**Rhodotorula toruloides RHTO_02512 – ADP-ribose pyrophosphatase [M7XA01]**

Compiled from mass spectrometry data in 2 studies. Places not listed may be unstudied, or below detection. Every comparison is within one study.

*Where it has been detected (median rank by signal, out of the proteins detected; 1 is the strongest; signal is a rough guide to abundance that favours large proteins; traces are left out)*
cultured cells [#1300 of 3000 (2 studies, 1000 to 1500)]

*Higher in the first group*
Rhodotorula toruloides CBS 14 cells grown in batch bioreactor cultures under nitrogen limitation; xylose vs glucose as sole carbon source: 1.6x (n=3)
Rhodotorula toruloides cells grown on xylose in batch bioreactors; 120 h stationary phase vs 48 h exponential phase: 1.8x (n=3)
Rhodotorula toruloides cells grown on xylose in batch bioreactors; 168 h late stationary phase vs 48 h exponential phase: 2x (n=3)